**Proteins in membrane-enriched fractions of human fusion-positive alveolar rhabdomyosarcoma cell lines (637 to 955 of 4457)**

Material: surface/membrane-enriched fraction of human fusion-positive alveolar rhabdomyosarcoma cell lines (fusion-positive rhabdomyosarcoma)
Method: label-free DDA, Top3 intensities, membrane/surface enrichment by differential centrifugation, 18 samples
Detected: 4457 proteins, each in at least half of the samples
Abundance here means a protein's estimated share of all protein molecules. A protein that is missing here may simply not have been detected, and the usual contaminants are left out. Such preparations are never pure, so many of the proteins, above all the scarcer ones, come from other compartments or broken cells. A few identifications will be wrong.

PTPN1; 190 ppm, known location: endoplasmic reticulum
SLC7A1; 190 ppm, seen in 17 of 18, known location: cell membrane
OSBPL8; 190 ppm, known location: endoplasmic reticulum and nucleus
NGFR; 190 ppm, seen in 17 of 18, known location: cell membrane and cytoplasm
U2SURP; 190 ppm, known location: nucleus
STX16; 190 ppm, known location: Golgi and cytoplasm
ANP32E; 190 ppm, known location: cytoplasm and nucleus
GTF2I; 190 ppm, known location: cytoplasm and nucleus
PRMT5; 190 ppm, known location: cytoplasm and nucleus
FAU; 180 ppm, seen in 16 of 18, known location: cytoplasm and nucleus
PTGES3; 180 ppm, known location: cytoplasm
SEPTIN9; 180 ppm, known location: cytoplasm and cytoskeleton
AP2A1; 180 ppm, known location: cell membrane and membrane
SEC24B; 180 ppm, known location: cytoplasmic vesicle and copii-coated vesicle membrane
HK2; 180 ppm, known location: mitochondrion and cytoplasm
NUMA1; 180 ppm, known location: nucleus and nucleoplasm
MCM6; 180 ppm, known location: nucleus and chromosome
SEC63; 180 ppm, known location: endoplasmic reticulum
AIFM1; 180 ppm, known location: mitochondrion and cytoplasm
SUGP2; 180 ppm, known location: nucleus
EBNA1BP2; 180 ppm, known location: nucleus and nucleolus
SLC35E1; 180 ppm, known location: membrane
LRPPRC; 180 ppm, known location: mitochondrion and nucleus
CORO1C; 180 ppm, known location: cell membrane and cell projection
API5; 180 ppm, known location: nucleus and cytoplasm
TPBG; 180 ppm, seen in 17 of 18, known location: cell membrane
SDCBP; 180 ppm, known location: cell junction and focal adhesion
LARP1; 180 ppm, known location: cytoplasm and cytoplasmic granule
SLC25A12; 180 ppm, known location: mitochondrion
PTTG1IP; 180 ppm, known location: membrane and cytoplasm
ABCF2; 180 ppm
DYNC1I2; 180 ppm, known location: cytoplasm and cytoskeleton
HDLBP; 180 ppm, known location: cytoplasm and nucleus
BRIX1; 180 ppm, known location: nucleus and nucleolus
TMEM106B; 180 ppm, known location: late endosome membrane and lysosome
NOP58; 180 ppm, known location: nucleus and nucleolus
GOLM1; 180 ppm, known location: Golgi
PDCD6IP; 180 ppm, known location: cytoplasm and cytosol
QKI; 180 ppm, known location: nucleus and cytoplasm
LMNB2; 180 ppm, known location: nucleus
ADAR; 180 ppm, known location: cytoplasm and nucleus
ATP2C1; 180 ppm, known location: Golgi
CCAR1; 180 ppm, known location: cytoplasm and perinuclear region
HSPA1A/HSPA1B; 180 ppm, known location: cytoplasm and nucleus
TNPO1; 170 ppm, known location: cytoplasm and nucleus
SCD; 170 ppm, known location: endoplasmic reticulum
GNA11; 170 ppm, known location: cell membrane and cytoplasm
GORASP2; 170 ppm, known location: Golgi and endoplasmic reticulum
MAPRE1; 170 ppm, known location: cytoplasm and cytoskeleton
SPART; 170 ppm, known location: cytoplasm and midbody
MACROH2A1; 170 ppm, known location: nucleus and chromosome
VTI1A; 170 ppm, known location: cytoplasmic vesicle and Golgi
COPS4; 170 ppm, known location: cytoplasm and nucleus
DDX20; 170 ppm, known location: cytoplasm and nucleus
DCTN2; 170 ppm, known location: cytoplasm and cytoskeleton
STT3B; 170 ppm, known location: endoplasmic reticulum
SNRPD1; 170 ppm, known location: cytoplasm and cytosol
SH3GLB1; 170 ppm, known location: cytoplasm and Golgi
ITGA5; 170 ppm, seen in 14 of 18, known location: cell membrane and cell junction
DHCR24; 170 ppm, seen in 15 of 18, known location: endoplasmic reticulum and Golgi
GPS1; 170 ppm, known location: cytoplasm and nucleus
DDX21; 170 ppm, known location: nucleus and nucleolus
BAG6; 170 ppm, known location: cytoplasm and cytosol
ATP13A1; 170 ppm, known location: endoplasmic reticulum
PRKAR2A; 170 ppm, known location: cytoplasm and cell membrane
TLN1; 170 ppm, known location: cell projection and ruffle membrane
DNAJC5; 170 ppm, known location: cytoplasm and cytosol
LNPK; 170 ppm, known location: endoplasmic reticulum
ALDH3A2; 170 ppm, known location: microsome membrane and endoplasmic reticulum
BPNT2; 170 ppm, known location: Golgi
SUPT16H; 170 ppm, known location: nucleus and chromosome
SGPL1; 170 ppm, known location: endoplasmic reticulum
VTA1; 170 ppm, known location: cytoplasm and endosome membrane
DNAJB11; 170 ppm, known location: endoplasmic reticulum
XRN2; 170 ppm, known location: nucleus and nucleolus
SYMPK; 170 ppm, known location: cytoplasm and cytoskeleton
RNPS1; 170 ppm, known location: nucleus and cytoplasm
AGTRAP; 170 ppm, known location: endoplasmic reticulum and Golgi
ABCF1; 170 ppm, known location: cytoplasm and nucleus
PTBP2; 170 ppm, seen in 17 of 18, known location: nucleus
DDRGK1; 170 ppm, known location: endoplasmic reticulum
EIF3J; 170 ppm, known location: cytoplasm
LPCAT1; 170 ppm, known location: endoplasmic reticulum and Golgi
TMEM87A; 170 ppm, seen in 17 of 18, known location: cell membrane and Golgi
RAB3GAP1; 170 ppm, known location: cytoplasm and endoplasmic reticulum
RAB3GAP2; 160 ppm, known location: cytoplasm and endoplasmic reticulum
SLC30A7; 160 ppm, known location: Golgi and cytoplasmic vesicle
FTSJ3; 160 ppm, known location: nucleus and nucleolus
EIF2S1; 160 ppm, known location: cytoplasm and stress granule
SLC31A1; 160 ppm, known location: cell membrane and early endosome membrane
B3GAT3; 160 ppm, known location: Golgi
MGAT1; 160 ppm, known location: Golgi and cytoplasm
CPD; 160 ppm, known location: cell membrane
DARS1; 160 ppm, known location: cytoplasm and cytosol
CLPTM1; 160 ppm, known location: membrane
SLC12A2; 160 ppm, known location: basolateral cell membrane
PNN; 160 ppm, known location: nucleus and cell junction
MYH10; 160 ppm, known location: cell projection and lamellipodium
MXRA7; 160 ppm, known location: membrane
DKC1; 160 ppm, seen in 17 of 18, known location: nucleus and nucleolus
PIP4P1; 160 ppm, known location: late endosome membrane and lysosome
ENDOD1; 160 ppm, seen in 15 of 18, known location: secreted
RANBP2; 160 ppm, known location: nucleus and nuclear pore complex
PPP1CB; 160 ppm, known location: cytoplasm and nucleus
NUP93; 160 ppm, known location: nucleus and nuclear pore complex
AP3D1; 160 ppm, known location: cytoplasm and Golgi
LMAN2L; 160 ppm, known location: endoplasmic reticulum and Golgi
PYCR1; 160 ppm, known location: mitochondrion
DDX46; 160 ppm, known location: nucleus and cajal body
CERS2; 160 ppm, known location: endoplasmic reticulum
SEC23B; 160 ppm, seen in 17 of 18, known location: cytoplasmic vesicle and copii-coated vesicle membrane
EHD1; 160 ppm, known location: recycling endosome membrane and early endosome membrane
TOMM20; 160 ppm, known location: mitochondrion
EMC1; 160 ppm, known location: endoplasmic reticulum
ABCD3; 160 ppm, known location: peroxisome
TMED1; 160 ppm, known location: cell membrane and endoplasmic reticulum
SSB; 160 ppm, known location: nucleus
HLA-A; 160 ppm, known location: cell membrane and endoplasmic reticulum
ATL3; 160 ppm, known location: endoplasmic reticulum
TUBG1/TUBG2; 160 ppm, known location: cytoplasm and cytoskeleton
ATP5ME; 150 ppm, known location: mitochondrion
COX4I1; 150 ppm, known location: mitochondrion
THRAP3; 150 ppm, known location: nucleus and nucleoplasm
ITGAV; 150 ppm, known location: cell membrane and cell junction
GOLGA5; 150 ppm, known location: Golgi
HIP1; 150 ppm, known location: cytoplasm and nucleus
MARS1; 150 ppm, known location: cytoplasm and cytosol
RAB21; 150 ppm, known location: endoplasmic reticulum and Golgi
MYBBP1A; 150 ppm, known location: cytoplasm and nucleus
BUB3; 150 ppm, known location: nucleus and chromosome
GOLM2; 150 ppm, known location: membrane
SQSTM1; 150 ppm, known location: cytoplasmic vesicle and autophagosome
GEMIN5; 150 ppm, known location: nucleus and nucleoplasm
AHCYL1; 150 ppm, known location: endoplasmic reticulum and cytoplasm
ATP6V0D1; 150 ppm, known location: membrane and lysosome
VARS1; 150 ppm
CLCN7; 150 ppm, known location: lysosome
ZNF326; 150 ppm, seen in 17 of 18, known location: nucleus
BASP1; 150 ppm, seen in 9 of 18, known location: cell membrane and cell projection
GCN1; 150 ppm, known location: cytoplasm
EPB41L2; 150 ppm, known location: cytoplasm and cytoskeleton
NCAPH; 150 ppm, seen in 17 of 18, known location: nucleus and cytoplasm
LSS; 150 ppm, known location: endoplasmic reticulum
NCKAP1; 150 ppm, known location: cell membrane and cell projection
CNIH4; 150 ppm, known location: membrane and endoplasmic reticulum
ITGA7; 150 ppm, seen in 17 of 18, known location: membrane
RBM17; 150 ppm, known location: nucleus
SPNS1; 150 ppm, known location: lysosome and mitochondrion
DAG1; 150 ppm, known location: secreted and extracellular space
ILK; 150 ppm, known location: cell junction and focal adhesion
COPB2; 150 ppm, known location: cytoplasm and cytosol
SNRNP40; 150 ppm, known location: nucleus
RBM25; 150 ppm, known location: nucleus and cytoplasm
SCO1; 150 ppm, known location: mitochondrion
COX5B; 150 ppm, known location: mitochondrion
TPP2; 150 ppm, known location: cytoplasm and nucleus
GBF1; 150 ppm, known location: Golgi and endoplasmic reticulum
VTI1B; 150 ppm, known location: early endosome membrane and late endosome membrane
PPP6C; 150 ppm, known location: mitochondrion and cytoplasm
PRPF40A; 150 ppm, known location: nucleus
RB1CC1; 150 ppm, known location: nucleus and cytoplasm
DNAJB6; 150 ppm, known location: cytoplasm and perinuclear region
PRPF6; 150 ppm, known location: nucleus and nucleoplasm
SLC7A6; 150 ppm, seen in 15 of 18, known location: cell membrane
SNAP23; 140 ppm, known location: cell membrane and synapse
MRTO4; 140 ppm, known location: nucleus and nucleolus
FUBP1; 140 ppm, known location: nucleus
COMT; 140 ppm, known location: cytoplasm and cell membrane
SEPTIN11; 140 ppm, known location: cytoplasm and cytoskeleton
NOL9; 140 ppm, known location: nucleus and nucleolus
NUDC; 140 ppm, known location: cytoplasm and cytoskeleton
CYFIP1; 140 ppm, known location: cytoplasm and perinuclear region
LAS1L; 140 ppm, known location: nucleus and nucleolus
PSMA5; 140 ppm, known location: cytoplasm and nucleus
TEX10; 140 ppm, known location: nucleus and nucleoplasm
PCYOX1; 140 ppm, known location: lysosome
IGF2R; 140 ppm, known location: Golgi and endosome membrane
COPS8; 140 ppm, known location: cytoplasm and nucleus
AP3B1; 140 ppm, known location: cytoplasmic vesicle and clathrin-coated vesicle membrane
LEMD2; 140 ppm, known location: nucleus and cytoplasm
NCBP1; 140 ppm, known location: nucleus and cytoplasm
SNRPC; 140 ppm, known location: nucleus
SMU1; 140 ppm, known location: cytoplasm and nucleus
STX4; 140 ppm, known location: cell membrane and cell projection
SRRM2; 140 ppm, known location: nucleus
HSD17B4; 140 ppm, known location: peroxisome
LRRC47; 140 ppm
DAZAP1; 140 ppm, seen in 15 of 18, known location: cytoplasm and nucleus
ERGIC3; 140 ppm, known location: endoplasmic reticulum and Golgi
COPS5; 140 ppm, known location: cytoplasm and cytosol
CSNK2B; 140 ppm, known location: nucleus
AHNAK; 140 ppm, known location: nucleus
TMCO1; 140 ppm, known location: endoplasmic reticulum and Golgi
SF3B4; 140 ppm, seen in 16 of 18, known location: nucleus
NOP2; 140 ppm, known location: nucleus and nucleolus
STIP1; 140 ppm, known location: cytoplasm and nucleus
SCRIB; 140 ppm, known location: cell membrane and cell junction
IQGAP1; 140 ppm, known location: cell membrane and nucleus
RABAC1; 140 ppm, known location: cell membrane and cytoplasm
DDX24; 140 ppm, known location: cytoplasm and nucleus
NUP133; 140 ppm, known location: nucleus and nuclear pore complex
FLNA; 140 ppm, known location: cytoplasm and cell cortex
ALOX15; 140 ppm, seen in 13 of 18, known location: cytoplasm and cytosol
GTF3C5; 140 ppm, known location: nucleus
IPO9; 140 ppm, known location: cytoplasm and nucleus
PREB; 130 ppm, known location: endoplasmic reticulum and nucleus
TECR; 130 ppm, known location: endoplasmic reticulum
TBL2; 130 ppm
PES1; 130 ppm, known location: nucleus and nucleolus
IPO4; 130 ppm, known location: cytoplasm and nucleus
CHMP4B; 130 ppm, known location: cytoplasm and cytosol
SFXN3; 130 ppm, known location: mitochondrion
KIAA2013; 130 ppm, known location: membrane
DNM1L; 130 ppm, known location: cytoplasm and cytosol
SAMM50; 130 ppm, known location: mitochondrion and cytoplasm
RAB8A; 130 ppm, known location: cell membrane and Golgi
FERMT2; 130 ppm, known location: cytoplasm and cell cortex
AKAP8L; 130 ppm, known location: nucleus and pml body
EIF2B4; 130 ppm, known location: cytoplasm and cytosol
COPE; 130 ppm, known location: cytoplasm and Golgi
CPSF2; 130 ppm, known location: nucleus
RFC5; 130 ppm, known location: nucleus
DERL1; 130 ppm, known location: endoplasmic reticulum
PRPF4; 130 ppm, known location: nucleus
RETREG3; 130 ppm, seen in 17 of 18, known location: endoplasmic reticulum
TMEM192; 130 ppm, seen in 15 of 18, known location: lysosome and late endosome
HIGD1A; 130 ppm, known location: mitochondrion
IKBIP; 130 ppm, known location: endoplasmic reticulum
OSTC; 130 ppm, known location: endoplasmic reticulum and membrane
TIAL1; 130 ppm, known location: nucleus and cytoplasm
MYOF; 130 ppm, seen in 17 of 18, known location: cell membrane and nucleus
MYL6; 130 ppm
TOR1AIP1; 130 ppm, known location: nucleus
CYRIA; 130 ppm, seen in 16 of 18, known location: membrane
DLST; 130 ppm, known location: mitochondrion and nucleus
IGF2BP2; 130 ppm, seen in 15 of 18, known location: nucleus and cytoplasm
SEL1L; 130 ppm, known location: endoplasmic reticulum
BZW1; 120 ppm
UBQLN1; 120 ppm, known location: cytoplasm and nucleus
CEP131; 120 ppm, seen in 17 of 18, known location: cytoplasm and cytoskeleton
VPS4A; 120 ppm, known location: late endosome membrane and midbody
BCLAF1; 120 ppm, known location: cytoplasm and nucleus
EEF1B2; 120 ppm
EZR; 120 ppm, known location: apical cell membrane and cell projection
MYH14; 120 ppm
GET3; 120 ppm, known location: cytoplasm and endoplasmic reticulum
RHOT2; 120 ppm, known location: mitochondrion
RPS28; 120 ppm, known location: cytoplasm and cytosol
CACYBP; 120 ppm, known location: nucleus and cytoplasm
SRP14; 120 ppm, known location: cytoplasm
PRAF2; 120 ppm, known location: endosome membrane
CDC42; 120 ppm, known location: cell membrane and cytoplasm
SLC35B2; 120 ppm, known location: Golgi
NOMO2/NOMO3; 120 ppm, known location: endoplasmic reticulum
PSMC2; 120 ppm, known location: cytoplasm
DBN1; 120 ppm, known location: cytoplasm and cell projection
DNM2; 120 ppm, known location: cytoplasm and cytoskeleton
CPSF3; 120 ppm, known location: nucleus
TMEM9; 120 ppm, known location: lysosome and late endosome membrane
AFG3L2; 120 ppm, known location: mitochondrion
ETF1; 120 ppm, known location: cytoplasm
PPT1; 120 ppm, known location: lysosome and secreted
RPAP3; 120 ppm
HCFC1; 120 ppm, known location: cytoplasm and nucleus
YES1; 120 ppm, known location: cell membrane and cytoplasm
CPSF7; 120 ppm, known location: nucleus and cytoplasm
RPL37A; 120 ppm, known location: cytoplasm
MTA2; 120 ppm, known location: nucleus
RAB5B; 120 ppm, known location: cell membrane and early endosome membrane
APEX1; 120 ppm, known location: nucleus and nucleolus
ATG9A; 120 ppm, known location: preautophagosomal structure membrane and cytoplasmic vesicle
ATP6V1E1; 120 ppm, known location: apical cell membrane and cytoplasmic vesicle
COPG2; 120 ppm, known location: cytoplasm and cytosol
YWHAB; 120 ppm, known location: cytoplasm and melanosome
RPS15; 120 ppm, known location: cytoplasm
STARD3NL; 120 ppm, known location: late endosome membrane
CDS2; 120 ppm, known location: endoplasmic reticulum
PLRG1; 120 ppm, seen in 17 of 18, known location: nucleus
DLAT; 120 ppm, known location: mitochondrion
DDX18; 120 ppm, known location: nucleus and nucleolus
CBX3; 120 ppm, known location: nucleus
ACTN4; 120 ppm, known location: nucleus and cytoplasm
UXS1; 120 ppm, known location: Golgi
MIA3; 120 ppm, known location: endoplasmic reticulum
RAP1A; 120 ppm, known location: cell membrane and cytoplasm
SPCS3; 110 ppm, known location: endoplasmic reticulum
TOR1AIP2; 110 ppm, known location: endoplasmic reticulum and nucleus
EPRS1; 110 ppm, known location: cytoplasm and cytosol
TMEM38B; 110 ppm, known location: endoplasmic reticulum
BCAS2; 110 ppm, known location: nucleus and nucleolus
ESYT2; 110 ppm, known location: cell membrane and endoplasmic reticulum
GOLGA2; 110 ppm, known location: Golgi and endoplasmic reticulum
ATP5MG; 110 ppm, known location: mitochondrion
ATP2A1; 110 ppm, seen in 15 of 18, known location: endoplasmic reticulum and sarcoplasmic reticulum membrane
PVR; 110 ppm, known location: cell membrane and secreted
CSTF3; 110 ppm, known location: nucleus
DDX39A; 110 ppm, seen in 17 of 18, known location: nucleus and cytoplasm
B4GAT1; 110 ppm, known location: Golgi
STK26; 110 ppm, known location: cytoplasm and Golgi
CACNA2D1; 110 ppm, seen in 16 of 18, known location: membrane and cell membrane
SEC24D; 110 ppm, seen in 17 of 18, known location: cytoplasmic vesicle and copii-coated vesicle membrane
YIPF6; 110 ppm, known location: Golgi
RPS21; 110 ppm, known location: cytoplasm and cytosol
NRAS; 110 ppm, known location: cell membrane and Golgi
YWHAQ; 110 ppm, known location: cytoplasm
CRNKL1; 110 ppm, known location: nucleus
DYSF; 110 ppm, known location: cell membrane and sarcolemma
MSH6; 110 ppm, known location: nucleus and chromosome
IFITM3; 110 ppm, known location: cell membrane and late endosome membrane
ATP6AP1; 110 ppm, known location: endoplasmic reticulum and cytoplasmic vesicle
RCN1; 110 ppm, known location: endoplasmic reticulum
SLC12A4; 110 ppm, known location: cell membrane
NAT10; 110 ppm, known location: nucleus and nucleolus
DYNC1H1; 110 ppm, known location: cytoplasm and cytoskeleton
CDH15; 110 ppm, seen in 15 of 18, known location: cell membrane
DDX42; 110 ppm, known location: cytoplasm and nucleus
SRL; 110 ppm, seen in 10 of 18, known location: sarcoplasmic reticulum lumen and sarcoplasmic reticulum membrane
ARFGAP1; 110 ppm, known location: cytoplasm and Golgi
SLC12A7; 110 ppm, seen in 15 of 18, known location: cell membrane